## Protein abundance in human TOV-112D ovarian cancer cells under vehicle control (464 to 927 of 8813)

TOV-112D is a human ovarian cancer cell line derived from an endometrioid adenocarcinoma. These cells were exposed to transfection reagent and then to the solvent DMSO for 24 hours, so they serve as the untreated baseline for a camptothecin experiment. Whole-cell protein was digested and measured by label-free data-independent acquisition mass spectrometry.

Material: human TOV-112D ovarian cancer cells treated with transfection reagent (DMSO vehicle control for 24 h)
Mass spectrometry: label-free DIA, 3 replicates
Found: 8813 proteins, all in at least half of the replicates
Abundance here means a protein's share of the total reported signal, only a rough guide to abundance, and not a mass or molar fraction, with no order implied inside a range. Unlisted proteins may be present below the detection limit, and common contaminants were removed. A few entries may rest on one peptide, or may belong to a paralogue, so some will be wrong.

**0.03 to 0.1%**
ALCAM (CD166 antigen); ATP1A1 (Sodium/potassium-transporting ATPase subunit alpha-1); BOLA2 (BolA-like protein 2); EIF4A3 (Eukaryotic initiation factor 4A-III); FKBP4 (Peptidyl-prolyl cis-trans isomerase FKBP4); HYOU1 (Hypoxia up-regulated protein 1); IDH1 (Isocitrate dehydrogenase [NADP] cytoplasmic); MACROH2A1 (Core histone macro-H2A.1); MYL1/MYL3 (Myosin light chain 1/3, skeletal muscle isoform); MYL12B/MYL12A (Myosin regulatory light chain 12B); NUDC (Nuclear migration protein nudC); PAFAH1B2 (Platelet-activating factor acetylhydrolase IB subunit alpha2); PDCD5 (Programmed cell death protein 5); PFDN2 (Prefoldin subunit 2); PFKP (ATP-dependent 6-phosphofructokinase, platelet type); PHGDH (D-3-phosphoglycerate dehydrogenase); PPM1G (Protein phosphatase 1G); PPP2CB (Serine/threonine-protein phosphatase 2A catalytic subunit beta isoform); PPP2R1A (Serine/threonine-protein phosphatase 2A 65 kDa regulatory subunit A alpha isoform); PRDX4 (Peroxiredoxin-4); PSMB1 (Proteasome subunit beta type-1); RAE1 (mRNA export factor RAE1).
RANBP1 (Ran-specific GTPase-activating protein); RBM14 (RNA-binding protein 14); RPL21 (Large ribosomal subunit protein eL21); RPL38 (Large ribosomal subunit protein eL38); SAR1A (Small COPII coat GTPase SAR1A); SNRNP200 (U5 small nuclear ribonucleoprotein 200 kDa helicase); SPR (Sepiapterin reductase); TAGLN2 (Transgelin-2); TUBB2B (Tubulin beta-2B chain); UQCRC1 (Cytochrome b-c1 complex subunit 1, mitochondrial); VAPB (Vesicle-associated membrane protein-associated protein B/C).

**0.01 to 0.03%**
ABCE1 (ATP-binding cassette sub-family E member 1); ABCF2 (ATP-binding cassette sub-family F member 2); ACAT2 (Acetyl-CoA acetyltransferase, cytosolic); ACO2 (Aconitate hydratase, mitochondrial); ACOT13 (Acyl-coenzyme A thioesterase 13); ACOT7 (Cytosolic acyl coenzyme A thioester hydrolase); ACP1 (Low molecular weight phosphotyrosine protein phosphatase); ACTBL2 (Beta-actin-like protein 2); ACTN4 (Alpha-actinin-4); ADAR (Double-stranded RNA-specific adenosine deaminase); ADH5 (Alcohol dehydrogenase class-3); AIMP1 (Aminoacyl tRNA synthase complex-interacting multifunctional protein 1); AIMP2 (Aminoacyl tRNA synthase complex-interacting multifunctional protein 2); AK2 (Adenylate kinase 2, mitochondrial); AKAP12 (A-kinase anchor protein 12); AKR1A1 (Aldo-keto reductase family 1 member A1); ALDH18A1 (Delta-1-pyrroline-5-carboxylate synthase); ALDH7A1 (Alpha-aminoadipic semialdehyde dehydrogenase); ANP32A (Acidic leucine-rich nuclear phosphoprotein 32 family member A); ANXA5 (Annexin A5); ANXA6 (Annexin A6); AP2B1 (AP-2 complex subunit beta); API5 (Apoptosis inhibitor 5); APOE (Apolipoprotein E); ARCN1 (Coatomer subunit delta); ARL1 (ADP-ribosylation factor-like protein 1); ARL8B (ADP-ribosylation factor-like protein 8B); ARPC2 (Actin-related protein 2/3 complex subunit 2).
ARPC3 (Actin-related protein 2/3 complex subunit 3); ARPC5 (Actin-related protein 2/3 complex subunit 5); ARPC5L (Actin-related protein 2/3 complex subunit 5-like protein); ASNS (Asparagine synthetase [glutamine-hydrolyzing]); ATAD3A (ATPase family AAA domain-containing protein 3A); ATP1B3 (Sodium/potassium-transporting ATPase subunit beta-3); ATP2A2 (Sarcoplasmic/endoplasmic reticulum calcium ATPase 2); ATP5ME (ATP synthase F(0) complex subunit e, mitochondrial); ATP5MF (ATP synthase F(0) complex subunit f, mitochondrial); ATP5MK (ATP synthase F(0) complex subunit k, mitochondrial); ATP5PB (ATP synthase peripheral stalk subunit b, mitochondrial); ATP5PF (ATP synthase peripheral stalk subunit F6, mitochondrial); ATP6V0D1 (V-type proton ATPase subunit d 1); B2M (Beta-2-microglobulin); BCAP31 (B-cell receptor-associated protein 31); BCAT1 (Branched-chain-amino-acid aminotransferase, cytosolic); BLMH (Bleomycin hydrolase); BOP1 (Ribosome biogenesis protein BOP1); BRIX1 (Ribosome biogenesis protein BRX1 homolog); BSG (Basigin); BTF3L4 (Transcription factor BTF3 homolog 4); BUB3 (Mitotic checkpoint protein BUB3); CALM1/CALM2/CALM3 (Calmodulin-1); CBX3 (Chromobox protein homolog 3); CCAR2 (Cell cycle and apoptosis regulator protein 2); CD59 (CD59 glycoprotein); CD63 (CD63 antigen); CDC37 (Hsp90 co-chaperone Cdc37).
CDC42 (Cell division control protein 42 homolog); CDC5L (Cell division cycle 5-like protein); CDK1 (Cyclin-dependent kinase 1); CERS2 (Ceramide synthase 2); CFL2 (Cofilin-2); CHORDC1 (Cysteine and histidine-rich domain-containing protein 1); CLIC4 (Chloride intracellular channel protein 4); CLTA (Clathrin light chain A); CLUH (Clustered mitochondria protein homolog); CNDP2 (Cytosolic non-specific dipeptidase); CNN3 (Calponin-3); COA3 (Cytochrome c oxidase assembly factor 3 homolog, mitochondrial); COPB1 (Coatomer subunit beta); COPS8 (COP9 signalosome complex subunit 8); CORO1C (Coronin-1C); COX6B1 (Cytochrome c oxidase subunit 6B1); CPSF6 (Cleavage and polyadenylation specificity factor subunit 6); CSDE1 (Cold shock domain-containing protein E1); CSNK2A1 (Casein kinase II subunit alpha); CTNNB1 (Catenin beta-1); CYB5R3 (NADH-cytochrome b5 reductase 3); CYRIB (CYFIP-related Rac1 interactor B); DAD1 (Dolichyl-diphosphooligosaccharide--protein glycosyltransferase subunit DAD1); DAG1 (Dystroglycan 1); DARS1 (Aspartate--tRNA ligase, cytoplasmic); DBN1 (Drebrin); DCTN3 (Dynactin subunit 3); DDB1 (DNA damage-binding protein 1).
DDX1 (ATP-dependent RNA helicase DDX1); DDX18 (ATP-dependent RNA helicase DDX18); DDX23 (Probable ATP-dependent RNA helicase DDX23); DDX24 (ATP-dependent RNA helicase DDX24); DDX39A (ATP-dependent RNA helicase DDX39A); DDX47 (Probable ATP-dependent RNA helicase DDX47); DEK (Protein DEK); DERL1 (Derlin-1); DGLUCY (D-glutamate cyclase, mitochondrial); DLD (Dihydrolipoyl dehydrogenase, mitochondrial); DPY30 (Protein dpy-30 homolog); DPYSL2 (Dihydropyrimidinase-related protein 2); DR1 (Protein Dr1); DRG1 (Developmentally-regulated GTP-binding protein 1); DSTN (Destrin); DYNC1LI2 (Cytoplasmic dynein 1 light intermediate chain 2); EBP (3-beta-hydroxysteroid-Delta(8),Delta(7)-isomerase); ECH1 (Delta(3,5)-Delta(2,4)-dienoyl-CoA isomerase, mitochondrial); ECHS1 (Enoyl-CoA hydratase, mitochondrial); EDF1 (Endothelial differentiation-related factor 1); EFTUD2 (116 kDa U5 small nuclear ribonucleoprotein component); EIF2S2 (Eukaryotic translation initiation factor 2 subunit 2); EIF2S3 (Eukaryotic translation initiation factor 2 subunit 3); EIF3B (Eukaryotic translation initiation factor 3 subunit B); EIF3C (Eukaryotic translation initiation factor 3 subunit C); EIF3D (Eukaryotic translation initiation factor 3 subunit D); EIF3E (Eukaryotic translation initiation factor 3 subunit E); EIF3G (Eukaryotic translation initiation factor 3 subunit G).
EIF3I (Eukaryotic translation initiation factor 3 subunit I); EIF3J (Eukaryotic translation initiation factor 3 subunit J); EIF3K (Eukaryotic translation initiation factor 3 subunit K); EIF3L (Eukaryotic translation initiation factor 3 subunit L); EIF4B (Eukaryotic translation initiation factor 4B); EIF4E (Eukaryotic translation initiation factor 4E); EIF4G1 (Eukaryotic translation initiation factor 4 gamma 1); EIF4G3 (Eukaryotic translation initiation factor 4 gamma 3); EIF5 (Eukaryotic translation initiation factor 5); EIF5B (Eukaryotic translation initiation factor 5B); EIF6 (Eukaryotic translation initiation factor 6); ELOB (Elongin-B); EMG1 (Ribosomal RNA small subunit methyltransferase NEP1); EP400 (E1A-binding protein p400); EPRS1 (Bifunctional glutamate/proline--tRNA ligase); ERG28 (Ergosterol biosynthetic protein 28 homolog); ESYT1 (Extended synaptotagmin-1); ETF1 (Eukaryotic peptide chain release factor subunit 1); ETFB (Electron transfer flavoprotein subunit beta); EWSR1 (RNA-binding protein EWS); EZR (Ezrin); FARSB (Phenylalanine--tRNA ligase beta subunit); FERMT2 (Fermitin family homolog 2); FH (Fumarate hydratase, mitochondrial); FKBP3 (Peptidyl-prolyl cis-trans isomerase FKBP3); FN1 (Fibronectin); FSCN1 (Fascin); G3BP1 (Ras GTPase-activating protein-binding protein 1).
G6PD (Glucose-6-phosphate 1-dehydrogenase); GARS1 (Glycine--tRNA ligase); GCN1 (Stalled ribosome sensor GCN1); GET3 (ATPase GET3); GFPT1 (Glutamine--fructose-6-phosphate aminotransferase [isomerizing] 1); GGH (Gamma-glutamyl hydrolase); GJA1 (Gap junction alpha-1 protein); GLRX5 (Glutaredoxin-related protein 5, mitochondrial); GNAI2 (Guanine nucleotide-binding protein G(i) subunit alpha-2); GNB2 (Guanine nucleotide-binding protein G(I)/G(S)/G(T) subunit beta-2); GNG12 (Guanine nucleotide-binding protein G(I)/G(S)/G(O) subunit gamma-12); GNL3L (Guanine nucleotide-binding protein-like 3-like protein); GNPDA1 (Glucosamine-6-phosphate deaminase 1); GNS (N-acetylglucosamine-6-sulfatase); GRHPR (Glyoxylate reductase/hydroxypyruvate reductase); GRPEL1 (GrpE protein homolog 1, mitochondrial); GRSF1 (G-rich sequence factor 1); GSPT1 (Eukaryotic peptide chain release factor GTP-binding subunit ERF3A); GSR (Glutathione reductase, mitochondrial); GTF2I (General transcription factor II-I); GTPBP4 (GTP-binding protein 4); H1-0 (Histone H1.0); HACD3 (Very-long-chain (3R)-3-hydroxyacyl-CoA dehydratase 3); HDDC2 (5'-deoxynucleotidase HDDC2); HEATR1 (HEAT repeat-containing protein 1); HEBP1 (Heme-binding protein 1); HELB (DNA helicase B); HEXB (Beta-hexosaminidase subunit beta).
HLA-A (HLA class I histocompatibility antigen, A alpha chain); HMGA1 (High mobility group protein HMG-I/HMG-Y); HNRNPAB (Heterogeneous nuclear ribonucleoprotein A/B); HNRNPF (Heterogeneous nuclear ribonucleoprotein F); HNRNPH2 (Heterogeneous nuclear ribonucleoprotein H2); HNRNPH3 (Heterogeneous nuclear ribonucleoprotein H3); HNRNPUL2 (Heterogeneous nuclear ribonucleoprotein U-like protein 2); HSP90AB4P (Putative heat shock protein HSP 90-beta 4); HSPA4L (Heat shock 70 kDa protein 4L); HSPH1 (Heat shock protein 105 kDa); IARS1 (Isoleucine--tRNA ligase, cytoplasmic); IARS2 (Isoleucine--tRNA ligase, mitochondrial); IBTK (Inhibitor of Bruton tyrosine kinase); IGF2BP1 (Insulin-like growth factor 2 mRNA-binding protein 1); IGF2R (Cation-independent mannose-6-phosphate receptor); ILVBL (2-hydroxyacyl-CoA lyase 2); IMMT (MICOS complex subunit MIC60); IMPDH2 (Inosine-5'-monophosphate dehydrogenase 2); IQGAP1 (Ras GTPase-activating-like protein IQGAP1); ISG15 (Ubiquitin-like protein ISG15); ISY1 (Pre-mRNA-splicing factor ISY1 homolog); KARS1 (Lysine--tRNA ligase); KIF1A (Kinesin-like protein KIF1A); KIF5B (Kinesin-1 heavy chain); KPNA4 (Importin subunit alpha-3); LAMP1 (Lysosome-associated membrane glycoprotein 1); LAMP2 (Lysosome-associated membrane glycoprotein 2); LANCL1 (Glutathione S-transferase LANCL1).
LARS1 (Leucine--tRNA ligase, cytoplasmic); LASP1 (LIM and SH3 domain protein 1); LBR (Delta(14)-sterol reductase LBR); LETM1 (Mitochondrial proton/calcium exchanger protein); LGALS1 (Galectin-1); LMAN1 (Protein ERGIC-53); LMAN2 (Vesicular integral-membrane protein VIP36); LMNB2 (Lamin-B2); LSM14B (Protein LSM14 homolog B); LSM2 (U6 snRNA-associated Sm-like protein LSm2); LSM3 (U6 snRNA-associated Sm-like protein LSm3); LSM4 (U6 snRNA-associated Sm-like protein LSm4); LUC7L3 (Luc7-like protein 3); M6PR (Cation-dependent mannose-6-phosphate receptor); MACROH2A2 (Core histone macro-H2A.2); MAGED1 (Melanoma-associated antigen D1); MANF (Mesencephalic astrocyte-derived neurotrophic factor); MAP1LC3B2/MAP1LC3B (Microtubule-associated protein 1 light chain 3 beta 2); MARS1 (Methionine--tRNA ligase, cytoplasmic); MAT2A (S-adenosylmethionine synthase isoform type-2); MCM2 (DNA replication licensing factor MCM2); MCM3 (DNA replication licensing factor MCM3); MCM4 (DNA replication licensing factor MCM4); MCOLN1 (Mucolipin-1); MCTS1 (Malignant T-cell-amplified sequence 1); MGST3 (Glutathione S-transferase 3, mitochondrial); MKI67 (Proliferation marker protein Ki-67); MOB1B/MOB1A (MOB kinase activator 1B).
MOGS (Mannosyl-oligosaccharide glucosidase); MRPL37 (Large ribosomal subunit protein mL37); MRTO4 (mRNA turnover protein 4 homolog); MT-ATP6 (ATP synthase F(0) complex subunit a); MTHFD1L (Monofunctional C1-tetrahydrofolate synthase, mitochondrial); MTPN (Myotrophin); MYBBP1A (Myb-binding protein 1A); MYO1C (Unconventional myosin-Ic); NANS (N-acetylneuraminate-9-phosphate synthase); NARS1 (Asparagine--tRNA ligase, cytoplasmic); NAT10 (RNA cytidine acetyltransferase); NAXE (NAD(P)H-hydrate epimerase); NDUFA13 (NADH dehydrogenase [ubiquinone] 1 alpha subcomplex subunit 13); NDUFA4 (Cytochrome c oxidase subunit NDUFA4); NDUFS1 (NADH-ubiquinone oxidoreductase 75 kDa subunit, mitochondrial); NDUFS3 (NADH dehydrogenase [ubiquinone] iron-sulfur protein 3, mitochondrial); NENF (Neudesin); NIP7 (60S ribosome subunit biogenesis protein NIP7 homolog); NIPSNAP1 (Protein NipSnap homolog 1); NMT1 (Glycylpeptide N-tetradecanoyltransferase 1); NOP2 (28S rRNA (cytosine(4447)-C(5))-methyltransferase); NOP56 (Nucleolar protein 56); NOP58 (Nucleolar protein 58); NPEPPS (Puromycin-sensitive aminopeptidase); NSFL1C (NSFL1 cofactor p47); NUDT21 (Cleavage and polyadenylation specificity factor subunit 5); NUDT5 (ADP-sugar pyrophosphatase); NUMA1 (Nuclear mitotic apparatus protein 1).
NUTF2 (Nuclear transport factor 2); OAT (Ornithine aminotransferase, mitochondrial); OTUB1 (Ubiquitin thioesterase OTUB1); PABPC4 (Polyadenylate-binding protein 4); PABPN1 (Polyadenylate-binding protein 2); PAK2 (Serine/threonine-protein kinase PAK 2); PDAP1 (28 kDa heat- and acid-stable phosphoprotein); PDCD11 (Protein RRP5 homolog); PDCD6IP (Programmed cell death 6-interacting protein); PDHB (Pyruvate dehydrogenase E1 component subunit beta, mitochondrial); PES1 (Pescadillo homolog); PFAS (Phosphoribosylformylglycinamidine synthase); PFDN1 (Prefoldin subunit 1); PFDN4 (Prefoldin subunit 4); PFDN5 (Prefoldin subunit 5); PFKL (ATP-dependent 6-phosphofructokinase, liver type); PGLS (6-phosphogluconolactonase); PGRMC1 (Membrane-associated progesterone receptor component 1); PGRMC2 (Membrane-associated progesterone receptor component 2); PLIN3 (Perilipin-3); PLP2 (Proteolipid protein 2); PNN (Pinin); POLR2H (DNA-directed RNA polymerases I, II, and III subunit RPABC3); PPA1 (Inorganic pyrophosphatase); PPA2 (Inorganic pyrophosphatase 2, mitochondrial); PPID (Peptidyl-prolyl cis-trans isomerase D); PPP1CB (Serine/threonine-protein phosphatase PP1-beta catalytic subunit); PPP1CC (Serine/threonine-protein phosphatase PP1-gamma catalytic subunit).
PRDX5 (Peroxiredoxin-5, mitochondrial); PRKCSH (Glucosidase 2 subunit beta); PROCR (Endothelial protein C receptor); PRPF8 (Pre-mRNA-processing-splicing factor 8); PRPS2 (Ribose-phosphate pyrophosphokinase 2); PSAT1 (Phosphoserine aminotransferase); PSIP1 (PC4 and SFRS1-interacting protein); PSMA2 (Proteasome subunit alpha type-2); PSMA3 (Proteasome subunit alpha type-3); PSMA4 (Proteasome subunit alpha type-4); PSMB3 (Proteasome subunit beta type-3); PSMB7 (Proteasome subunit beta type-7); PSMC1 (26S proteasome regulatory subunit 4); PSMC4 (26S proteasome regulatory subunit 6B); PSMC5 (26S proteasome regulatory subunit 8); PSMD1 (26S proteasome non-ATPase regulatory subunit 1); PSMD13 (26S proteasome non-ATPase regulatory subunit 13); PSMD14 (26S proteasome non-ATPase regulatory subunit 14); PSMD7 (26S proteasome non-ATPase regulatory subunit 7); PSME3 (Proteasome activator complex subunit 3); PTPN23 (Tyrosine-protein phosphatase non-receptor type 23); PTRH2 (Peptidyl-tRNA hydrolase 2, mitochondrial); PWP2 (Periodic tryptophan protein 2 homolog); QARS1 (Glutamine--tRNA ligase); RAB18 (Ras-related protein Rab-18); RAB2A (Ras-related protein Rab-2A); RAB35 (Ras-related protein Rab-35); RAB5C (Ras-related protein Rab-5C).
RAC1 (Ras-related C3 botulinum toxin substrate 1); RAD23B (UV excision repair protein RAD23 homolog B); RALY (RNA-binding protein Raly); RANGAP1 (Ran GTPase-activating protein 1); RAP1BL/RAP1B (Ras-related protein Rap-1b-like protein); RBBP7 (Histone-binding protein RBBP7); RBM25 (RNA-binding protein 25); RBM39 (RNA-binding protein 39); RBM8A (RNA-binding protein 8A); RCC2 (Protein RCC2); RCN1 (Reticulocalbin-1); RDH11 (Retinol dehydrogenase 11); REEP5 (Receptor expression-enhancing protein 5); RNF187 (E3 ubiquitin-protein ligase RNF187); RNPS1 (RNA-binding protein with serine-rich domain 1); RPA1 (Replication protein A 70 kDa DNA-binding subunit); RPA2 (Replication protein A 32 kDa subunit); RPA3 (Replication protein A 14 kDa subunit); RPL19 (Large ribosomal subunit protein eL19); RPL28 (Large ribosomal subunit protein eL28); RPL29 (Large ribosomal subunit protein eL29); RPL36A/RPL36AL (Large ribosomal subunit protein eL42); RPL7L1 (Ribosomal protein uL30-like); RRM2 (Ribonucleoside-diphosphate reductase subunit M2); RSU1 (Ras suppressor protein 1); RTRAF (RNA transcription, translation and transport factor protein); RUSC1 (AP-4 complex accessory subunit RUSC1); SAMHD1 (Deoxynucleoside triphosphate triphosphohydrolase SAMHD1).
SARNP (SAP domain-containing ribonucleoprotein); SARS1 (Serine--tRNA ligase, cytoplasmic); SCD (Stearoyl-CoA desaturase); SEC11A (Signal peptidase complex catalytic subunit SEC11A); SEC61A1 (Protein transport protein Sec61 subunit alpha isoform 1); SEC61G (Protein transport protein Sec61 subunit gamma); SEC63 (Translocation protein SEC63 homolog); SEPTIN11 (Septin-11); SEPTIN7 (Septin-7); SF1 (Splicing factor 1); SF3A1 (Splicing factor 3A subunit 1); SF3B1 (Splicing factor 3B subunit 1); SF3B3 (Splicing factor 3B subunit 3); SFXN1 (Sideroflexin-1); SLC1A5 (Neutral amino acid transporter B(0)); SLC25A11 (Mitochondrial 2-oxoglutarate/malate carrier protein); SLC25A12 (Electrogenic aspartate/glutamate antiporter SLC25A12, mitochondrial); SMU1 (WD40 repeat-containing protein SMU1); SNCA (Alpha-synuclein); SND1 (Staphylococcal nuclease domain-containing protein 1); SNRNP40 (U5 small nuclear ribonucleoprotein 40 kDa protein); SNRPA (U1 small nuclear ribonucleoprotein A); SNRPA1 (U2 small nuclear ribonucleoprotein A'); SNRPB/SNRPN (Small nuclear ribonucleoprotein-associated proteins B and B'); SNU13 (NHP2-like protein 1); SOAT1 (Sterol O-acyltransferase 1); SOD2 (Superoxide dismutase [Mn], mitochondrial); SPCS1 (Signal peptidase complex subunit 1).
SPTAN1 (Spectrin alpha chain, non-erythrocytic 1); SRM (Spermidine synthase); SRPRB (Signal recognition particle receptor subunit beta); SRRM2 (Serine/arginine repetitive matrix protein 2); SRSF6 (Serine/arginine-rich splicing factor 6); SSBP1 (Single-stranded DNA-binding protein, mitochondrial); SSR1 (Translocon-associated protein subunit alpha); STOML2 (Stomatin-like protein 2, mitochondrial); STRAP (Serine-threonine kinase receptor-associated protein); STT3A (Dolichyl-diphosphooligosaccharide--protein glycosyltransferase subunit STT3A); STX12 (Syntaxin-12); SUPT16H (FACT complex subunit SPT16); SURF4 (Surfeit locus protein 4); SYNGR2 (Synaptogyrin-2); SYPL1 (Synaptophysin-like protein 1); TALDO1 (Transaldolase); TARDBP (TAR DNA-binding protein 43); TARS1 (Threonine--tRNA ligase 1, cytoplasmic); TBCA (Tubulin-specific chaperone A); TBRG4 (FAST kinase domain-containing protein 4); THRAP3 (Thyroid hormone receptor-associated protein 3); TIAL1 (Nucleolysin TIAR); TIMM44 (Mitochondrial import inner membrane translocase subunit TIM44); TIMM8A (Mitochondrial import inner membrane translocase subunit Tim8 A); TLN1 (Talin-1); TMED10 (Transmembrane emp24 domain-containing protein 10); TMED9 (Transmembrane emp24 domain-containing protein 9); TMEM33 (Transmembrane protein 33).
TMEM41B (Transmembrane protein 41B); TMX1 (Thioredoxin-related transmembrane protein 1); TOP1 (DNA topoisomerase 1); TOP2A (DNA topoisomerase 2-alpha); TOP2B (DNA topoisomerase 2-beta); TOR1AIP1 (Torsin-1A-interacting protein 1); TPD52 (Tumor protein D52); TPD52L2 (Tumor protein D54); TRA2B (Transformer-2 protein homolog beta); TSFM (Elongation factor Ts, mitochondrial); TSN (Translin); TWF1 (Twinfilin-1); UBA2 (SUMO-activating enzyme subunit 2); UBE2D3/UBE2D2 (Ubiquitin-conjugating enzyme E2 D3); UBTF (Nucleolar transcription factor 1); UFD1 (Ubiquitin recognition factor in ER-associated degradation protein 1); UFM1 (Ubiquitin-fold modifier 1); UGGT1 (UDP-glucose:glycoprotein glucosyltransferase 1); UQCRB (Cytochrome b-c1 complex subunit 7); USP14 (Ubiquitin carboxyl-terminal hydrolase 14); USP5 (Ubiquitin carboxyl-terminal hydrolase 5); USP7 (Ubiquitin carboxyl-terminal hydrolase 7); VARS1 (Valine--tRNA ligase); VBP1 (Prefoldin subunit 3); VMP1 (Vacuole membrane protein 1); VPS26A (Vacuolar protein sorting-associated protein 26A); VPS45 (Vacuolar protein sorting-associated protein 45); WDR43 (WD repeat-containing protein 43).
WDR44 (WD repeat-containing protein 44); WDR74 (WD repeat-containing protein 74); WDR77 (Methylosome protein WDR77); WDR82 (WD repeat-containing protein 82); XPO1 (Exportin-1); YARS1 (Tyrosine--tRNA ligase, cytoplasmic); YWHAH (14-3-3 protein eta); ZC3H15 (Zinc finger CCCH domain-containing protein 15); ZFPL1 (Zinc finger protein-like 1); ZNF207 (BUB3-interacting and GLEBS motif-containing protein ZNF207); ZYX (Zyxin).